== 33 kDa chaperonin (hslO), Pseudomonas putida ==

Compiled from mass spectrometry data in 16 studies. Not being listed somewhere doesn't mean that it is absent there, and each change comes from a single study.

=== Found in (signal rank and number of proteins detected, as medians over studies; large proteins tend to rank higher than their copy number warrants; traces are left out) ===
• cultured cells	no. 510 of 2000 (16 studies, middle half 460 to 640)

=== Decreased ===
• acetate vs glucose as carbon source — Pseudomonas putida KT2440 wild-type strain cultures — 1.5× (n=3)
• CRISPRi of PP_0812, PP_0815 vs control strain — Pseudomonas putida KT2440 isoprenol-producing CRISPRi strains — 1.5× (n=3)
• CRISPRi of PP_0812, PP_4189 vs control strain — Pseudomonas putida KT2440 isoprenol-producing CRISPRi strains — 1.5× (n=3)